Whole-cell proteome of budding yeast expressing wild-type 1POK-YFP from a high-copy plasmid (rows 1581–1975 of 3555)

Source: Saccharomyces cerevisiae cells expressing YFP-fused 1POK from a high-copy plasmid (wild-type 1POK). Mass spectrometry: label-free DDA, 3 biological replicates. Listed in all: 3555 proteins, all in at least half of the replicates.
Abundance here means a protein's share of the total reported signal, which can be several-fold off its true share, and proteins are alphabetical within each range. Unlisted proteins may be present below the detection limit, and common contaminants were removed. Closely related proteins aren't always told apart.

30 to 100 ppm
Gene,Name
ABD1,mRNA cap guanine-N(7) methyltransferase
ACF2,"Glucan endo-1,3-beta-D-glucosidase 2"
ACL4,Assembly chaperone of RPL4
ACP1,"Acyl carrier protein, mitochondrial"
ADD66,Proteasome assembly chaperone 2
ADI1,Acireductone dioxygenase
AFG1,Protein AFG1
AFG3,Mitochondrial inner membrane m-AAA protease component YTA10
AGE2,ADP-ribosylation factor GTPase-activating protein effector protein 2
AIM24,"Altered inheritance of mitochondria protein 24, mitochondrial"
AIM36,"Altered inheritance of mitochondria protein 36, mitochondrial"
AKR1,Palmitoyltransferase AKR1
ALD2,Aldehyde dehydrogenase [NAD(P)+] 1
ALG2,"Alpha-1,3/1,6-mannosyltransferase ALG2"
ALG9,"Alpha-1,2-mannosyltransferase ALG9"
ALT2,Inactive alanine aminotransferase
AMS1,Alpha-mannosidase
APS3,AP-3 complex subunit sigma
ARC40,Actin-related protein 2/3 complex subunit 1
ARE2,Sterol O-acyltransferase 2
ARG8,"Acetylornithine aminotransferase, mitochondrial"
AST1,Protein AST1
ATP11,"Protein ATP11, mitochondrial"
ATP16,"ATP synthase subunit delta, mitochondrial"
ATP17,"ATP synthase subunit f, mitochondrial"
BCK1,Serine/threonine-protein kinase BCK1/SLK1/SSP31
BDH1,"(R,R)-butanediol dehydrogenase"
BEM4,GTPase-GDP dissociation stimulator BEM4
BET3,Trafficking protein particle complex subunit BET3
BIM1,Protein BIM1
BNA4,Kynurenine 3-monooxygenase
BNA7,Kynurenine formamidase
BNI1,Protein BNI1
BOI2,BEM1-interacting protein 2
BPL1,Biotin--protein ligase
BUD21,U3 small nucleolar RNA-associated protein 16
BUD23,18S rRNA (guanine(1575)-N(7))-methyltransferase
BUD27,Bud site selection protein 27
BUD3,Bud site selection protein 3
BUD6,Bud site selection protein 6
BUG1,Binder of USO1 and GRH1 protein 1
BUR6,Negative cofactor 2 complex subunit alpha
CAB1,Pantothenate kinase CAB1
CAB3,Coenzyme A biosynthesis protein 3
CAB4,Phosphopantetheine adenylyltransferase
CAF16,CCR4-associated factor 16
CBP6,Cytochrome B pre-mRNA-processing protein 6
CDC14,Tyrosine-protein phosphatase CDC14
CDC34,Ubiquitin-conjugating enzyme E2-34 kDa
CHO1,CDP-diacylglycerol--serine O-phosphatidyltransferase
CHZ1,Histone H2A.Z-specific chaperone CHZ1
CIS3,Cell wall mannoprotein CIS3
CKS1,Cyclin-dependent kinases regulatory subunit
COQ5,"2-methoxy-6-polyprenyl-1,4-benzoquinol methylase, mitochondrial"
COQ6,"Ubiquinone biosynthesis monooxygenase COQ6, mitochondrial"
COQ9,"Ubiquinone biosynthesis protein COQ9, mitochondrial"
COX13,"Cytochrome c oxidase subunit 13, mitochondrial"
CRH1,Congo red hypersensitive protein 1
CTF4,DNA polymerase alpha-binding protein
CTR86,Ataxin-10 homolog
CTS1,Endochitinase
CWP1,Cell wall protein CWP1
DAP2,Dipeptidyl aminopeptidase B
DBP6,ATP-dependent RNA helicase DBP6
DCP1,mRNA-decapping enzyme subunit 1
DCS2,Inactive diphosphatase DCS2
DDP1,Diphosphoinositol polyphosphate phosphohydrolase DDP1
DET1,Broad-range acid phosphatase DET1
DFR1,Dihydrofolate reductase
DID4,DOA4-independent degradation protein 4
DIG1,Down-regulator of invasive growth 1
DIP2,U3 small nucleolar RNA-associated protein 12
DOT6,Transcriptional regulatory protein DOT6
DPH6,Diphthine--ammonia ligase
DSE4,"Glucan endo-1,3-beta-D-glucosidase 1"
DUS1,tRNA-dihydrouridine(16/17) synthase [NAD(P)(+)]
DUT1,Deoxyuridine 5'-triphosphate nucleotidohydrolase
EAP1,Protein EAP1
ECM31,3-methyl-2-oxobutanoate hydroxymethyltransferase
EFG1,rRNA-processing protein EFG1
EFM4,Protein-lysine N-methyltransferase EFM4
ELP4,Elongator complex protein 4
EMC4,ER membrane protein complex subunit 4
ENT1,Epsin-1
ENT5,Epsin-5
ERG7,Lanosterol synthase ERG7
ERG8,Phosphomevalonate kinase
ERP2,Protein ERP2
ERV29,ER-derived vesicles protein ERV29
ERV46,ER-derived vesicles protein ERV46
FAA3,Long-chain-fatty-acid--CoA ligase 3
FAL1,ATP-dependent RNA helicase FAL1
FAR10,Factor arrest protein 10
FAR8,Factor arrest protein 8
FAT1,Very long-chain fatty acid transport protein
FBP26,"Fructose-2,6-bisphosphatase"
FCP1,RNA polymerase II subunit A C-terminal domain phosphatase
FMN1,Riboflavin kinase
FSH2,Family of serine hydrolases 2
FSH3,Family of serine hydrolases 3
FYV8,Protein FYV8
GAA1,GPI transamidase component GAA1
GAS5,"1,3-beta-glucanosyltransferase GAS5"
GCD2,Translation initiation factor eIF2B subunit delta
GCN2,eIF-2-alpha kinase GCN2
GCN3,Translation initiation factor eIF2B subunit alpha
GCY1,Glycerol 2-dehydrogenase (NADP(+))
GET2,Golgi to ER traffic protein 2
GLO1,Glyoxalase I
GNA1,Glucosamine 6-phosphate N-acetyltransferase
GND2,"6-phosphogluconate dehydrogenase, decarboxylating 2"
GNP1,High-affinity glutamine permease
GON7,EKC/KEOPS complex subunit GON7
GPM2,Phosphoglycerate mutase 2
GRX4,Monothiol glutaredoxin-4
GRX5,"Monothiol glutaredoxin-5, mitochondrial"
GRX7,Monothiol glutaredoxin-7
GTS1,Protein GTS1
HEL2,E3 ubiquitin-protein ligase HEL2
HEM14,Protoporphyrinogen oxidase
HEM4,Uroporphyrinogen-III synthase
HIS2,Histidinol-phosphatase
HMG1,3-hydroxy-3-methylglutaryl-coenzyme A reductase 1
HPA3,D-amino-acid N-acetyltransferase HPA3
HPR1,THO complex subunit HPR1
HRB1,Serine/arginine (SR)-type shuttling mRNA binding protein HRB1
HRD3,ERAD-associated E3 ubiquitin-protein ligase component HRD3
HRK1,Serine/threonine-protein kinase HRK1
HRR25,Casein kinase I homolog HRR25
IAH1,Isoamyl acetate-hydrolyzing esterase
IMP3,U3 small nucleolar ribonucleoprotein protein IMP3
INH1,"F(1)-ATPase inhibitor IF(1), mitochondrial"
INM1,Inositol monophosphatase 1
IOC2,ISWI one complex protein 2
IST1,Vacuolar protein sorting-associated protein IST1
IST2,Increased sodium tolerance protein 2
ITT1,E3 ubiquitin-protein ligase ITT1
IVY1,Protein IVY1
KAP120,Importin beta-like protein KAP120
KCS1,Inositol hexakisphosphate kinase 1
KEL2,Kelch repeat-containing protein 2
KIN1,Serine/threonine protein kinase KIN1
LAG2,Cullin-associated NEDD8-dissociated protein 1 homolog
LCB4,Sphingoid long chain base kinase 4
LIP5,"Lipoyl synthase, mitochondrial"
LOS1,Exportin-T
LRP1,Exosome complex protein LRP1
LSB3,LAS seventeen-binding protein 3
LSM7,LSM complex subunit LSM7
MED4,Mediator of RNA polymerase II transcription subunit 4
MFT1,THO complex subunit MFT1
MGR1,Mitochondrial inner membrane i-AAA protease supercomplex subunit MGR1
MGR3,Mitochondrial inner membrane i-AAA protease supercomplex subunit MGR3
MIA40,Mitochondrial intermembrane space import and assembly protein 40
MIC19,MICOS complex subunit MIC19
MIC26,MICOS subunit MIC26
MMS2,Ubiquitin-conjugating enzyme variant MMS2
MNN1,"Alpha-1,3-mannosyltransferase MNN1"
MOG1,Nuclear import protein MOG1
MOT2,General negative regulator of transcription subunit 4
MPD1,Protein disulfide-isomerase MPD1
MRP1,Small ribosomal subunit protein mS43
MRP51,Small ribosomal subunit protein bS1m
MRPL1,Large ribosomal subunit protein uL1m
MRPL13,Large ribosomal subunit protein mL50
MRPL15,Large ribosomal subunit protein mL57
MRPL17,Large ribosomal subunit protein mL46
MRPL19,Large ribosomal subunit protein uL11m
MRPL4,Large ribosomal subunit protein uL29m
MRPL40,Large ribosomal subunit protein uL24m
MRPL50,Large ribosomal subunit protein bL9m
MRPL7,Large ribosomal subunit protein uL5m
MRPS5,Small ribosomal subunit protein uS5m
MRX12,MIOREX complex component 12
MSC3,Meiotic sister-chromatid recombination protein 3
MSH5,MutS protein homolog 5
MSK1,"Lysine--tRNA ligase, mitochondrial"
MSP1,Outer mitochondrial transmembrane helix translocase
MTF2,Mitochondrial translation factor 2
MYO4,Myosin-4
NAS2,Probable 26S proteasome regulatory subunit p27
NCA2,Nuclear control of ATPase protein 2
NCB2,Negative cofactor 2 complex subunit beta
NCS2,Cytoplasmic tRNA 2-thiolation protein 2
NGL2,RNA exonuclease NGL2
NMA1,Nicotinamide/nicotinic acid mononucleotide adenylyltransferase 1
NNR1,NAD(P)H-hydrate epimerase
NOB1,20S-pre-rRNA D-site endonuclease NOB1
NOC3,Nucleolar complex-associated protein 3
NOP10,H/ACA ribonucleoprotein complex subunit NOP10
NOP53,Ribosome biogenesis protein NOP53
NPY1,NAD-capped RNA hydrolase NPY1
NTE1,Lysophospholipase NTE1
NUC1,Mitochondrial nuclease
NUP116,Nucleoporin NUP116/NSP116
NUP120,Nucleoporin NUP120
NUP49,Nucleoporin NUP49/NSP49
NUS1,Dehydrodolichyl diphosphate synthase complex subunit NUS1
NUT2,Mediator of RNA polymerase II transcription subunit 10
NVJ2,Nucleus-vacuole junction protein 2
NYV1,Vacuolar v-SNARE NYV1
OCA1,Putative tyrosine-protein phosphatase OCA1
OCH1,"Initiation-specific alpha-1,6-mannosyltransferase"
OLE1,Acyl-CoA desaturase 1
OPI1,Transcriptional repressor OPI1
OPI10,Protein OPI10
OPI3,Phosphatidyl-N-methylethanolamine N-methyltransferase
OSH3,Oxysterol-binding protein homolog 3
OST5,Dolichyl-diphosphooligosaccharide--protein glycosyltransferase subunit OST5
OTU2,OTU domain-containing protein 2
PAC10,Prefoldin subunit 3
PAL1,Protein PAL1
PAM1,Protein PAM1
PAM16,Mitochondrial import inner membrane translocase subunit TIM16
PAN2,PAN2-PAN3 deadenylation complex catalytic subunit PAN2
PAR32,Protein PAR32
PEP3,Vacuolar membrane protein PEP3
PEP5,E3 ubiquitin-protein ligase PEP5
PHA2,Probable prephenate dehydratase
PHO84,Inorganic phosphate transporter PHO84
PIK1,Phosphatidylinositol 4-kinase PIK1
PIN3,[PSI+] inducibility protein 3
PIN4,RNA-binding protein PIN4
PMU1,Probable phosphoglycerate mutase PMU1
PPH21,Serine/threonine-protein phosphatase PP2A-1 catalytic subunit
PRI1,DNA primase small subunit
PRI2,DNA primase large subunit
PRP2,Pre-mRNA-splicing factor ATP-dependent RNA helicase-like protein PRP2
PRP22,Pre-mRNA-splicing factor ATP-dependent RNA helicase PRP22
PRP8,Pre-mRNA-splicing factor 8
PRS2,Ribose-phosphate pyrophosphokinase 2
PTC4,Protein phosphatase 2C homolog 4
PTI1,Protein PTI1
PTK2,Serine/threonine-protein kinase PTK2/STK2
PUF3,mRNA-binding protein PUF3
RAD3,General transcription and DNA repair factor IIH helicase subunit XPD/RAD3
RAD50,DNA repair protein RAD50
RAD51,DNA repair protein RAD51
RAM2,Protein farnesyltransferase/geranylgeranyltransferase type-1 subunit alpha
RBA50,RNA polymerase II-associated protein RBA50
RBK1,Ribokinase
RCM1,25S rRNA (cytosine(2278)-C(5))-methyltransferase
RCY1,Recyclin-1
RDH54,DNA repair and recombination protein RDH54
REE1,Regulation of enolase protein 1
REP2,Partitioning protein REP2
REX4,RNA exonuclease 4
RFA2,Replication factor A protein 2
RFC5,Replication factor C subunit 5
RHO5,GTP-binding protein RHO5
RIB5,Riboflavin synthase
RIO1,Serine/threonine-protein kinase RIO1
RMD9,"RNA-binding protein RMD9, mitochondrial"
ROT2,Glucosidase 2 subunit alpha
RPB5,"DNA-directed RNA polymerases I, II, and III subunit RPABC1"
RPC34,DNA-directed RNA polymerase III subunit RPC6
RPF2,Ribosome biogenesis protein RPF2
RPL14B,Large ribosomal subunit protein eL14B
RPL9B,Large ribosomal subunit protein uL6B
RPP1B,Large ribosomal subunit protein P1B
RRP14,Ribosomal RNA-processing protein 14
RRP4,Exosome complex component RRP4
RRP7,Ribosomal RNA-processing protein 7
RRS1,Regulator of ribosome biosynthesis
RSA4,Ribosome assembly protein 4
RSN1,Uncharacterized protein RSN1
RTN2,Reticulon-like protein 2
SAP155,SIT4-associating protein SAP155
SAP185,SIT4-associating protein SAP185
SCH9,Serine/threonine-protein kinase SCH9
SCP1,Transgelin
SCS7,Ceramide very long chain fatty acid hydroxylase SCS7
SCY1,Protein kinase-like protein SCY1
SDH2,"Succinate dehydrogenase [ubiquinone] iron-sulfur subunit, mitochondrial"
SEC2,Rab guanine nucleotide exchange factor SEC2
SEC22,Protein transport protein SEC22
SEC5,Exocyst complex component SEC5
SEC6,Exocyst complex component SEC6
SEN34,tRNA-splicing endonuclease subunit SEN34
SFT1,Protein transport protein SFT1
SGD1,Suppressor of glycerol defect protein 1
SHE2,SWI5-dependent HO expression protein 2
SIN4,Mediator of RNA polymerase II transcription subunit 16
SIS2,Phosphopantothenoylcysteine decarboxylase subunit SIS2
SKG3,Protein SKG3
SKI8,Antiviral protein SKI8
SKT5,Chitin synthase regulator SKT5
SMC4,Structural maintenance of chromosomes protein 4
SMD1,Small nuclear ribonucleoprotein Sm D1
SMY1,Kinesin-related protein SMY1
SNC2,Synaptobrevin homolog 2
SNF2,Transcription regulatory protein SNF2
SNL1,HSP70 co-chaperone SNL1
SNU114,Pre-mRNA-splicing factor SNU114
SOL4,6-phosphogluconolactonase 4
SPC110,Spindle pole body component 110
SPC2,Signal peptidase complex subunit 2
SPE1,Ornithine decarboxylase
SPT15,TATA-box-binding protein
SPT8,SAGA complex subunit SPT8
SRB4,Mediator of RNA polymerase II transcription subunit 17
SRP21,Signal recognition particle subunit SRP21
SRY1,L-threo-3-hydroxyaspartate ammonia-lyase
SSA3,Heat shock protein SSA3
SSB1,Ribosome-associated molecular chaperone SSB1
SSH1,Sec sixty-one protein homolog
SUA5,Threonylcarbamoyl-AMP synthase
SUB1,RNA polymerase II transcriptional coactivator SUB1
SUC2,Invertase 2
SWA2,Auxilin-like clathrin uncoating factor SWA2
SWD2,COMPASS component SWD2
SWI6,Regulatory protein SWI6
TAE1,Alpha N-terminal protein methyltransferase 1
TAF9,SAGA complex/transcription factor TFIID complex subunit TAF9
TBF1,Protein TBF1
TCD1,tRNA threonylcarbamoyladenosine dehydratase 1
TDA3,Putative oxidoreductase TDA3
TFB3,RNA polymerase II transcription factor B subunit 3
TFG1,Transcription initiation factor IIF subunit alpha
TFS1,Carboxypeptidase Y inhibitor
TIM11,"ATP synthase subunit e, mitochondrial"
TIM54,Mitochondrial import inner membrane translocase subunit TIM54
TIM8,Mitochondrial import inner membrane translocase subunit TIM8
TLG2,t-SNARE affecting a late Golgi compartment protein 2
TOH1,"Probable circularly permuted 1,3-beta-glucanase YJL171C"
TOR1,Serine/threonine-protein kinase TOR1
TOR2,Serine/threonine-protein kinase TOR2
TOS1,"Probable circularly permuted 1,3-beta-glucanase TOS1"
TRL1,tRNA ligase
TRM10,tRNA (guanine(9)-N1)-methyltransferase
TRM112,Multifunctional methyltransferase subunit TRM112
TRZ1,Ribonuclease Z
TSA2,Peroxiredoxin TSA2
TSC10,3-ketodihydrosphingosine reductase TSC10
TUB3,Tubulin alpha-3 chain
TYR1,Prephenate dehydrogenase [NADP(+)]
TYW3,tRNA wybutosine-synthesizing protein 3
UBC9,SUMO-conjugating enzyme UBC9
UBP12,Ubiquitin carboxyl-terminal hydrolase 12
UBP14,Ubiquitin carboxyl-terminal hydrolase 14
UBX5,UBX domain-containing protein 5
UBX7,UBX domain-containing protein 7
UGA2,Succinate-semialdehyde dehydrogenase [NADP(+)]
UME1,Transcriptional regulatory protein UME1
URE2,Transcriptional regulator URE2
UTP21,U3 small nucleolar RNA-associated protein 21
UTP23,rRNA-processing protein UTP23
UTP25,U3 small nucleolar RNA-associated protein 25
UTR1,NAD(+) kinase
UTR2,Congo red hypersensitive protein 2
VHS3,Phosphopantothenoylcysteine decarboxylase subunit VHS3
VPS17,Vacuolar protein sorting-associated protein 17
VPS24,Vacuolar protein-sorting-associated protein 24
VPS27,Vacuolar protein sorting-associated protein 27
VPS29,Vacuolar protein sorting-associated protein 29
VPS5,Vacuolar protein sorting-associated protein 5
VPS75,Vacuolar protein sorting-associated protein 75
VRP1,Verprolin
VTA1,Vacuolar protein sorting-associated protein VTA1
VTC5,Vacuole transporter chaperone complex subunit 5
WHI2,Growth regulation protein
WHI3,Protein WHI3
WTM2,Transcriptional modulator WTM2
YAP1,AP-1-like transcription factor YAP1
YBL028C,UPF0642 protein YBL028C
YBL055C,Deoxyribonuclease Tat-D
YBR053C,Uncharacterized protein YBR053C
YBR137W,UPF0303 protein YBR137W
YCK1,Casein kinase I homolog 1
YCK2,Casein kinase I homolog 2
YDL144C,Uncharacterized protein YDL144C
YDR061W,Uncharacterized ABC transporter ATP-binding protein YDR061W
YER010C,4-hydroxy-4-methyl-2-oxoglutarate aldolase
YGL082W,Uncharacterized protein YGL082W
YGL159W,Uncharacterized protein YGL159W
YGP1,Protein YGP1
YGR017W,Uncharacterized protein YGR017W
YGR111W,Uncharacterized protein YGR111W
YGR266W,Uncharacterized protein YGR266W
YHI9,Uncharacterized isomerase YHI9
YIL002W-A,Uncharacterized protein YIL002W-A
YJR142W,Uncharacterized protein YJR142W
YKL091C,CRAL-TRIO domain-containing protein YKL091C
YLR413W,Cell membrane protein YLR413W
YML082W,Putative cystathionine gamma-synthase YML082W
YMR130W,Uncharacterized protein YMR130W
YNL035C,Uncharacterized WD repeat-containing protein YNL035C
YOR1,Oligomycin resistance ATP-dependent permease YOR1
YOR283W,Broad-specificity phosphatase YOR283W
YPL245W,Uncharacterized protein YPL245W
YPT10,GTP-binding protein YPT10
YPT31,GTP-binding protein YPT31/YPT8
YRB2,Ran-specific GTPase-activating protein 2
YSH1,Endoribonuclease YSH1
ZTA1,Probable quinone oxidoreductase